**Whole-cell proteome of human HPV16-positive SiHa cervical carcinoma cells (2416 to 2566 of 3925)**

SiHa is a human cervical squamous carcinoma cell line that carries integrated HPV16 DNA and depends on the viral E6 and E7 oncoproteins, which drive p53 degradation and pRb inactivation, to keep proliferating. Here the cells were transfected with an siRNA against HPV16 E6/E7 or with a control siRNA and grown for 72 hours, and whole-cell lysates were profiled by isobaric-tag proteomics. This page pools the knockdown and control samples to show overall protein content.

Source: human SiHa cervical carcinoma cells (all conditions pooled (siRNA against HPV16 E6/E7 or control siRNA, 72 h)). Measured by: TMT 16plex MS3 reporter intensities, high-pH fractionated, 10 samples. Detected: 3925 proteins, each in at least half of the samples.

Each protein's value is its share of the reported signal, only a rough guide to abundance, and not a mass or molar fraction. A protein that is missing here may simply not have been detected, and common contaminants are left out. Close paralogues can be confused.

{"rank": 2416, "gene_name": "POLR2G", "accession": "P62487", "protein_name": "DNA-directed RNA polymerase II subunit RPB7", "share (ppm)": 27}
{"rank": 2417, "gene_name": "PPP1R18", "accession": "Q6NYC8", "protein_name": "Phostensin", "share (ppm)": 26}
{"rank": 2418, "gene_name": "NTMT1", "accession": "Q9BV86", "protein_name": "N-terminal Xaa-Pro-Lys N-methyltransferase 1", "share (ppm)": 26}
{"rank": 2419, "gene_name": "DHRS4/DHRS4L1", "accession": "Q9BTZ2", "protein_name": "Dehydrogenase/reductase SDR family member 4", "share (ppm)": 26}
{"rank": 2420, "gene_name": "NEK7", "accession": "Q8TDX7", "protein_name": "Serine/threonine-protein kinase Nek7", "share (ppm)": 26}
{"rank": 2421, "gene_name": "TMEM87A", "accession": "Q8NBN3", "protein_name": "Transmembrane protein 87A", "share (ppm)": 26}
{"rank": 2422, "gene_name": "COG4", "accession": "Q9H9E3", "protein_name": "Conserved oligomeric Golgi complex subunit 4", "share (ppm)": 26}
{"rank": 2423, "gene_name": "MORF4L2", "accession": "Q15014", "protein_name": "Mortality factor 4-like protein 2", "share (ppm)": 26}
{"rank": 2424, "gene_name": "FECH", "accession": "P22830", "protein_name": "Ferrochelatase, mitochondrial", "share (ppm)": 26}
{"rank": 2425, "gene_name": "SLC30A7", "accession": "Q8NEW0", "protein_name": "Zinc transporter 7", "share (ppm)": 26}
{"rank": 2426, "gene_name": "NELFB", "accession": "Q8WX92", "protein_name": "Negative elongation factor B", "share (ppm)": 26}
{"rank": 2427, "gene_name": "EMG1", "accession": "Q92979", "protein_name": "Ribosomal RNA small subunit methyltransferase NEP1", "share (ppm)": 26}
{"rank": 2428, "gene_name": "SDHAF2", "accession": "Q9NX18", "protein_name": "Succinate dehydrogenase assembly factor 2, mitochondrial", "share (ppm)": 26}
{"rank": 2429, "gene_name": "DNAJC19", "accession": "Q96DA6", "protein_name": "Mitochondrial import inner membrane translocase subunit TIM14", "share (ppm)": 26}
{"rank": 2430, "gene_name": "NOL6", "accession": "Q9H6R4", "protein_name": "Nucleolar protein 6", "share (ppm)": 26}
{"rank": 2431, "gene_name": "CDC42EP1", "accession": "Q00587", "protein_name": "Cdc42 effector protein 1", "share (ppm)": 26}
{"rank": 2432, "gene_name": "GABPA", "accession": "Q06546", "protein_name": "GA-binding protein alpha chain", "share (ppm)": 26}
{"rank": 2433, "gene_name": "SMTN", "accession": "P53814", "protein_name": "Smoothelin", "share (ppm)": 26}
{"rank": 2434, "gene_name": "SOD2", "accession": "P04179", "protein_name": "Superoxide dismutase [Mn], mitochondrial", "share (ppm)": 26}
{"rank": 2435, "gene_name": "MCAM", "accession": "P43121", "protein_name": "Cell surface glycoprotein MUC18", "share (ppm)": 26}
{"rank": 2436, "gene_name": "CEP43", "accession": "O95684", "protein_name": "Centrosomal protein 43", "share (ppm)": 26}
{"rank": 2437, "gene_name": "PUM1", "accession": "Q14671", "protein_name": "Pumilio homolog 1", "share (ppm)": 26}
{"rank": 2438, "gene_name": "AKAP8", "accession": "O43823", "protein_name": "A-kinase anchor protein 8", "share (ppm)": 26}
{"rank": 2439, "gene_name": "CERS2", "accession": "Q96G23", "protein_name": "Ceramide synthase 2", "share (ppm)": 26}
{"rank": 2440, "gene_name": "LZTFL1", "accession": "Q9NQ48", "protein_name": "Leucine zipper transcription factor-like protein 1", "share (ppm)": 26}
{"rank": 2441, "gene_name": "ITGAV", "accession": "P06756", "protein_name": "Integrin alpha-V", "share (ppm)": 26}
{"rank": 2442, "gene_name": "NFU1", "accession": "Q9UMS0", "protein_name": "NFU1 iron-sulfur cluster scaffold homolog, mitochondrial", "share (ppm)": 26}
{"rank": 2443, "gene_name": "RAB43", "accession": "Q86YS6", "protein_name": "Ras-related protein Rab-43", "share (ppm)": 26}
{"rank": 2444, "gene_name": "EIF2D", "accession": "P41214", "protein_name": "Eukaryotic translation initiation factor 2D", "share (ppm)": 25}
{"rank": 2445, "gene_name": "HIBCH", "accession": "Q6NVY1", "protein_name": "3-hydroxyisobutyryl-CoA hydrolase, mitochondrial", "share (ppm)": 25}
{"rank": 2446, "gene_name": "LTN1", "accession": "O94822", "protein_name": "E3 ubiquitin-protein ligase listerin", "share (ppm)": 25}
{"rank": 2447, "gene_name": "LCLAT1", "accession": "Q6UWP7", "protein_name": "Lysocardiolipin acyltransferase 1", "share (ppm)": 25}
{"rank": 2448, "gene_name": "PRKAA1", "accession": "Q13131", "protein_name": "5'-AMP-activated protein kinase catalytic subunit alpha-1", "share (ppm)": 25}
{"rank": 2449, "gene_name": "MORC2", "accession": "Q9Y6X9", "protein_name": "ATPase MORC2", "share (ppm)": 25}
{"rank": 2450, "gene_name": "ATG3", "accession": "Q9NT62", "protein_name": "Ubiquitin-like-conjugating enzyme ATG3", "share (ppm)": 25}
{"rank": 2451, "gene_name": "CDC42BPA", "accession": "Q5VT25", "protein_name": "Serine/threonine-protein kinase MRCK alpha", "share (ppm)": 25}
{"rank": 2452, "gene_name": "FANCD2", "accession": "Q9BXW9", "protein_name": "Fanconi anemia group D2 protein", "share (ppm)": 25}
{"rank": 2453, "gene_name": "USP24", "accession": "Q9UPU5", "protein_name": "Ubiquitin carboxyl-terminal hydrolase 24", "share (ppm)": 25}
{"rank": 2454, "gene_name": "RABL6", "accession": "Q3YEC7", "protein_name": "Rab-like protein 6", "share (ppm)": 25}
{"rank": 2455, "gene_name": "TGOLN2", "accession": "O43493", "protein_name": "Trans-Golgi network integral membrane protein 2", "share (ppm)": 25}
{"rank": 2456, "gene_name": "PSME3IP1", "accession": "Q9GZU8", "protein_name": "PSME3-interacting protein", "share (ppm)": 25}
{"rank": 2457, "gene_name": "ATP6V0A1", "accession": "Q93050", "protein_name": "V-type proton ATPase 116 kDa subunit a 1", "share (ppm)": 25}
{"rank": 2458, "gene_name": "POM121C/POM121/POM121B", "accession": "A8CG34", "protein_name": "Nuclear envelope pore membrane protein POM 121C", "share (ppm)": 25}
{"rank": 2459, "gene_name": "BCAM", "accession": "P50895", "protein_name": "Basal cell adhesion molecule", "share (ppm)": 25}
{"rank": 2460, "gene_name": "CD2AP", "accession": "Q9Y5K6", "protein_name": "CD2-associated protein", "share (ppm)": 25}
{"rank": 2461, "gene_name": "SYMPK", "accession": "Q92797", "protein_name": "Symplekin", "share (ppm)": 25}
{"rank": 2462, "gene_name": "RINT1", "accession": "Q6NUQ1", "protein_name": "RAD50-interacting protein 1", "share (ppm)": 25}
{"rank": 2463, "gene_name": "HMCES", "accession": "Q96FZ2", "protein_name": "Abasic site processing protein HMCES", "share (ppm)": 25}
{"rank": 2464, "gene_name": "ARF5", "accession": "P84085", "protein_name": "ADP-ribosylation factor 5", "share (ppm)": 25}
{"rank": 2465, "gene_name": "ZC3H4", "accession": "Q9UPT8", "protein_name": "Zinc finger CCCH domain-containing protein 4", "share (ppm)": 25}
{"rank": 2466, "gene_name": "VRK1", "accession": "Q99986", "protein_name": "Serine/threonine-protein kinase VRK1", "share (ppm)": 25}
{"rank": 2467, "gene_name": "BAZ1A", "accession": "Q9NRL2", "protein_name": "Bromodomain adjacent to zinc finger domain protein 1A", "share (ppm)": 25}
{"rank": 2468, "gene_name": "KIAA1671", "accession": "Q9BY89", "protein_name": "Uncharacterized protein KIAA1671", "share (ppm)": 25}
{"rank": 2469, "gene_name": "BRI3BP/ARHGEF17", "accession": "Q8WY22", "protein_name": "BRI3-binding protein", "share (ppm)": 25}
{"rank": 2470, "gene_name": "DBN1", "accession": "Q16643", "protein_name": "Drebrin", "share (ppm)": 25}
{"rank": 2471, "gene_name": "METTL13", "accession": "Q8N6R0", "protein_name": "eEF1A lysine and N-terminal methyltransferase", "share (ppm)": 25}
{"rank": 2472, "gene_name": "PDF", "accession": "Q9HBH1", "protein_name": "Peptide deformylase, mitochondrial", "share (ppm)": 25}
{"rank": 2473, "gene_name": "TBK1", "accession": "Q9UHD2", "protein_name": "Serine/threonine-protein kinase TBK1", "share (ppm)": 25}
{"rank": 2474, "gene_name": "SLC25A12", "accession": "O75746", "protein_name": "Electrogenic aspartate/glutamate antiporter SLC25A12, mitochondrial", "share (ppm)": 25}
{"rank": 2475, "gene_name": "SMOC1", "accession": "Q9H4F8", "protein_name": "SPARC-related modular calcium-binding protein 1", "share (ppm)": 25}
{"rank": 2476, "gene_name": "UBE4A", "accession": "Q14139", "protein_name": "Ubiquitin conjugation factor E4 A", "share (ppm)": 25}
{"rank": 2477, "gene_name": "DHX36", "accession": "Q9H2U1", "protein_name": "ATP-dependent DNA/RNA helicase DHX36", "share (ppm)": 25}
{"rank": 2478, "gene_name": "ASMTL", "accession": "O95671", "protein_name": "Probable bifunctional dTTP/UTP pyrophosphatase/methyltransferase protein", "share (ppm)": 25}
{"rank": 2479, "gene_name": "GNPNAT1", "accession": "Q96EK6", "protein_name": "Glucosamine 6-phosphate N-acetyltransferase", "share (ppm)": 25}
{"rank": 2480, "gene_name": "DERA", "accession": "Q9Y315", "protein_name": "Deoxyribose-phosphate aldolase", "share (ppm)": 25}
{"rank": 2481, "gene_name": "STK4/STK3", "accession": "Q13043", "protein_name": "Serine/threonine-protein kinase 4", "share (ppm)": 24}
{"rank": 2482, "gene_name": "PPIP5K2", "accession": "O43314", "protein_name": "Inositol hexakisphosphate and diphosphoinositol-pentakisphosphate kinase 2", "share (ppm)": 24}
{"rank": 2483, "gene_name": "CDK4", "accession": "P11802", "protein_name": "Cyclin-dependent kinase 4", "share (ppm)": 24}
{"rank": 2484, "gene_name": "SLC12A2", "accession": "P55011", "protein_name": "Solute carrier family 12 member 2", "share (ppm)": 24}
{"rank": 2485, "gene_name": "PPIE", "accession": "Q9UNP9", "protein_name": "Peptidyl-prolyl cis-trans isomerase E", "share (ppm)": 24}
{"rank": 2486, "gene_name": "MRPL3", "accession": "P09001", "protein_name": "Large ribosomal subunit protein uL3m", "share (ppm)": 24}
{"rank": 2487, "gene_name": "SUN1", "accession": "O94901", "protein_name": "SUN domain-containing protein 1", "share (ppm)": 24}
{"rank": 2488, "gene_name": "IFRD1", "accession": "O00458", "protein_name": "Interferon-related developmental regulator 1", "share (ppm)": 24}
{"rank": 2489, "gene_name": "PPP1CB", "accession": "P62140", "protein_name": "Serine/threonine-protein phosphatase PP1-beta catalytic subunit", "share (ppm)": 24}
{"rank": 2490, "gene_name": "GPHN", "accession": "Q9NQX3", "protein_name": "Gephyrin", "share (ppm)": 24}
{"rank": 2491, "gene_name": "CMTR1", "accession": "Q8N1G2", "protein_name": "Cap-specific mRNA (nucleoside-2'-O-)-methyltransferase 1", "share (ppm)": 24}
{"rank": 2492, "gene_name": "SH3GLB2", "accession": "Q9NR46", "protein_name": "Endophilin-B2", "share (ppm)": 24}
{"rank": 2493, "gene_name": "COG6", "accession": "Q9Y2V7", "protein_name": "Conserved oligomeric Golgi complex subunit 6", "share (ppm)": 24}
{"rank": 2494, "gene_name": "LRRC57", "accession": "Q8N9N7", "protein_name": "Leucine-rich repeat-containing protein 57", "share (ppm)": 24}
{"rank": 2495, "gene_name": "LPCAT2", "accession": "Q7L5N7", "protein_name": "Lysophosphatidylcholine acyltransferase 2", "share (ppm)": 24}
{"rank": 2496, "gene_name": "PLAUR", "accession": "Q03405", "protein_name": "Urokinase plasminogen activator surface receptor", "share (ppm)": 24}
{"rank": 2497, "gene_name": "DLGAP4", "accession": "Q9Y2H0", "protein_name": "Disks large-associated protein 4", "share (ppm)": 24}
{"rank": 2498, "gene_name": "YIPF4", "accession": "Q9BSR8", "protein_name": "Protein YIPF4", "share (ppm)": 24}
{"rank": 2499, "gene_name": "RPE/RPEL1", "accession": "Q96AT9", "protein_name": "Ribulose-phosphate 3-epimerase", "share (ppm)": 24}
{"rank": 2500, "gene_name": "THOC7", "accession": "Q6I9Y2", "protein_name": "THO complex subunit 7", "share (ppm)": 24}
{"rank": 2501, "gene_name": "TRMT61A", "accession": "Q96FX7", "protein_name": "tRNA (adenine(58)-N(1))-methyltransferase catalytic subunit TRMT61A", "share (ppm)": 24}
{"rank": 2502, "gene_name": "DNPH1", "accession": "O43598", "protein_name": "5-hydroxymethyl-dUMP N-hydrolase", "share (ppm)": 24}
{"rank": 2503, "gene_name": "FXR2", "accession": "P51116", "protein_name": "RNA-binding protein FXR2", "share (ppm)": 24}
{"rank": 2504, "gene_name": "PLBD2", "accession": "Q8NHP8", "protein_name": "Putative phospholipase B-like 2", "share (ppm)": 24}
{"rank": 2505, "gene_name": "DCTPP1", "accession": "Q9H773", "protein_name": "dCTP pyrophosphatase 1", "share (ppm)": 24}
{"rank": 2506, "gene_name": "SAMD9", "accession": "Q5K651", "protein_name": "Sterile alpha motif domain-containing protein 9", "share (ppm)": 24}
{"rank": 2507, "gene_name": "TBRG4", "accession": "Q969Z0", "protein_name": "FAST kinase domain-containing protein 4", "share (ppm)": 24}
{"rank": 2508, "gene_name": "DDX50", "accession": "Q9BQ39", "protein_name": "ATP-dependent RNA helicase DDX50", "share (ppm)": 24}
{"rank": 2509, "gene_name": "PEF1", "accession": "Q9UBV8", "protein_name": "Peflin", "share (ppm)": 24}
{"rank": 2510, "gene_name": "CRYBG1", "accession": "Q9Y4K1", "protein_name": "Beta/gamma crystallin domain-containing protein 1", "share (ppm)": 24}
{"rank": 2511, "gene_name": "S100A14", "accession": "Q9HCY8", "protein_name": "Protein S100-A14", "share (ppm)": 24}
{"rank": 2512, "gene_name": "MAD2L1", "accession": "Q13257", "protein_name": "Mitotic spindle assembly checkpoint protein MAD2A", "share (ppm)": 24}
{"rank": 2513, "gene_name": "UBE2H", "accession": "P62256", "protein_name": "Ubiquitin-conjugating enzyme E2 H", "share (ppm)": 24}
{"rank": 2514, "gene_name": "UPF3B", "accession": "Q9BZI7", "protein_name": "Regulator of nonsense transcripts 3B", "share (ppm)": 24}
{"rank": 2515, "gene_name": "COPS7A", "accession": "Q9UBW8", "protein_name": "COP9 signalosome complex subunit 7a", "share (ppm)": 24}
{"rank": 2516, "gene_name": "HINT2", "accession": "Q9BX68", "protein_name": "Adenosine 5'-monophosphoramidase HINT2", "share (ppm)": 24}
{"rank": 2517, "gene_name": "EXOC2", "accession": "Q96KP1", "protein_name": "Exocyst complex component 2", "share (ppm)": 24}
{"rank": 2518, "gene_name": "TIA1", "accession": "P31483", "protein_name": "Cytotoxic granule associated RNA binding protein TIA1", "share (ppm)": 24}
{"rank": 2519, "gene_name": "NDUFA6", "accession": "P56556", "protein_name": "NADH dehydrogenase [ubiquinone] 1 alpha subcomplex subunit 6", "share (ppm)": 24}
{"rank": 2520, "gene_name": "NF2", "accession": "P35240", "protein_name": "Merlin", "share (ppm)": 24}
{"rank": 2521, "gene_name": "SDE2", "accession": "Q6IQ49", "protein_name": "Splicing regulator SDE2", "share (ppm)": 23}
{"rank": 2522, "gene_name": "LAS1L", "accession": "Q9Y4W2", "protein_name": "Ribosomal biogenesis protein LAS1L", "share (ppm)": 23}
{"rank": 2523, "gene_name": "EMD", "accession": "P50402", "protein_name": "Emerin", "share (ppm)": 23}
{"rank": 2524, "gene_name": "KIAA1143", "accession": "Q96AT1", "protein_name": "Uncharacterized protein KIAA1143", "share (ppm)": 23}
{"rank": 2525, "gene_name": "LIN7C/LIN7A", "accession": "Q9NUP9", "protein_name": "Protein lin-7 homolog C", "share (ppm)": 23}
{"rank": 2526, "gene_name": "WDR75", "accession": "Q8IWA0", "protein_name": "WD repeat-containing protein 75", "share (ppm)": 23}
{"rank": 2527, "gene_name": "SKIC8", "accession": "Q9GZS3", "protein_name": "Superkiller complex protein 8", "share (ppm)": 23}
{"rank": 2528, "gene_name": "DCUN1D5", "accession": "Q9BTE7", "protein_name": "DCN1-like protein 5", "share (ppm)": 23}
{"rank": 2529, "gene_name": "CGGBP1", "accession": "Q9UFW8", "protein_name": "CGG triplet repeat-binding protein 1", "share (ppm)": 23}
{"rank": 2530, "gene_name": "ILKAP", "accession": "Q9H0C8", "protein_name": "Integrin-linked kinase-associated serine/threonine phosphatase 2C", "share (ppm)": 23}
{"rank": 2531, "gene_name": "COA7", "accession": "Q96BR5", "protein_name": "Cytochrome c oxidase assembly factor 7", "share (ppm)": 23}
{"rank": 2532, "gene_name": "MAGED2", "accession": "Q9UNF1", "protein_name": "Melanoma-associated antigen D2", "share (ppm)": 23}
{"rank": 2533, "gene_name": "LOXL2", "accession": "Q9Y4K0", "protein_name": "Lysyl oxidase homolog 2", "share (ppm)": 23}
{"rank": 2534, "gene_name": "TUBGCP2", "accession": "Q9BSJ2", "protein_name": "Gamma-tubulin complex component 2", "share (ppm)": 23}
{"rank": 2535, "gene_name": "ARMCX3", "accession": "Q9UH62", "protein_name": "Armadillo repeat-containing X-linked protein 3", "share (ppm)": 23}
{"rank": 2536, "gene_name": "GID8", "accession": "Q9NWU2", "protein_name": "Glucose-induced degradation protein 8 homolog", "share (ppm)": 23}
{"rank": 2537, "gene_name": "NOL9", "accession": "Q5SY16", "protein_name": "Polynucleotide 5'-hydroxyl-kinase NOL9", "share (ppm)": 23}
{"rank": 2538, "gene_name": "LSM2", "accession": "Q9Y333", "protein_name": "U6 snRNA-associated Sm-like protein LSm2", "share (ppm)": 23}
{"rank": 2539, "gene_name": "ZC3HAV1L", "accession": "Q96H79", "protein_name": "Zinc finger CCCH-type antiviral protein 1-like", "share (ppm)": 23}
{"rank": 2540, "gene_name": "FXN", "accession": "Q16595", "protein_name": "Frataxin, mitochondrial", "share (ppm)": 23}
{"rank": 2541, "gene_name": "OSGEP", "accession": "Q9NPF4", "protein_name": "tRNA N6-adenosine threonylcarbamoyltransferase", "share (ppm)": 23}
{"rank": 2542, "gene_name": "WDR33", "accession": "Q9C0J8", "protein_name": "pre-mRNA 3' end processing protein WDR33", "share (ppm)": 23}
{"rank": 2543, "gene_name": "EIF4G3", "accession": "O43432", "protein_name": "Eukaryotic translation initiation factor 4 gamma 3", "share (ppm)": 23}
{"rank": 2544, "gene_name": "PPM1B", "accession": "O75688", "protein_name": "Protein phosphatase 1B", "share (ppm)": 23}
{"rank": 2545, "gene_name": "ATP2C1", "accession": "P98194", "protein_name": "Calcium-transporting ATPase type 2C member 1", "share (ppm)": 23}
{"rank": 2546, "gene_name": "ACOT8", "accession": "O14734", "protein_name": "Acyl-coenzyme A thioesterase 8", "share (ppm)": 23}
{"rank": 2547, "gene_name": "FAM98A", "accession": "Q8NCA5", "protein_name": "Protein FAM98A", "share (ppm)": 22}
{"rank": 2548, "gene_name": "PRIM2", "accession": "P49643", "protein_name": "DNA primase large subunit", "share (ppm)": 22}
{"rank": 2549, "gene_name": "HSCB", "accession": "Q8IWL3", "protein_name": "Iron-sulfur cluster co-chaperone protein HscB", "share (ppm)": 22}
{"rank": 2550, "gene_name": "ALG5", "accession": "Q9Y673", "protein_name": "Dolichyl-phosphate beta-glucosyltransferase", "share (ppm)": 22}
{"rank": 2551, "gene_name": "RABEP1", "accession": "Q15276", "protein_name": "Rab GTPase-binding effector protein 1", "share (ppm)": 22}
{"rank": 2552, "gene_name": "GIPC1", "accession": "O14908", "protein_name": "PDZ domain-containing protein GIPC1", "share (ppm)": 22}
{"rank": 2553, "gene_name": "STRIP1", "accession": "Q5VSL9", "protein_name": "Striatin-interacting protein 1", "share (ppm)": 22}
{"rank": 2554, "gene_name": "MRPL19", "accession": "P49406", "protein_name": "Large ribosomal subunit protein bL19m", "share (ppm)": 22}
{"rank": 2555, "gene_name": "MAP3K20", "accession": "Q9NYL2", "protein_name": "Mitogen-activated protein kinase kinase kinase 20", "share (ppm)": 22}
{"rank": 2556, "gene_name": "CD14", "accession": "P08571", "protein_name": "Monocyte differentiation antigen CD14", "share (ppm)": 22}
{"rank": 2557, "gene_name": "PIGS", "accession": "Q96S52", "protein_name": "GPI-anchor transamidase component PIGS", "share (ppm)": 22}
{"rank": 2558, "gene_name": "SAMHD1", "accession": "Q9Y3Z3", "protein_name": "Deoxynucleoside triphosphate triphosphohydrolase SAMHD1", "share (ppm)": 22}
{"rank": 2559, "gene_name": "SLC33A1", "accession": "O00400", "protein_name": "Acetyl-coenzyme A transporter 1", "share (ppm)": 22}
{"rank": 2560, "gene_name": "CHMP3", "accession": "Q9Y3E7", "protein_name": "Charged multivesicular body protein 3", "share (ppm)": 22}
{"rank": 2561, "gene_name": "ADI1", "accession": "Q9BV57", "protein_name": "Acireductone dioxygenase", "share (ppm)": 22}
{"rank": 2562, "gene_name": "SLC38A2", "accession": "Q96QD8", "protein_name": "Sodium-coupled neutral amino acid symporter 2", "share (ppm)": 22}
{"rank": 2563, "gene_name": "EIF2B5", "accession": "Q13144", "protein_name": "Translation initiation factor eIF2B subunit epsilon", "share (ppm)": 22}
{"rank": 2564, "gene_name": "COPS7B", "accession": "Q9H9Q2", "protein_name": "COP9 signalosome complex subunit 7b", "share (ppm)": 22}
{"rank": 2565, "gene_name": "POLR1B", "accession": "Q9H9Y6", "protein_name": "DNA-directed RNA polymerase I subunit RPA2", "share (ppm)": 22}
{"rank": 2566, "gene_name": "WASF2", "accession": "Q9Y6W5", "protein_name": "Actin-binding protein WASF2", "share (ppm)": 22}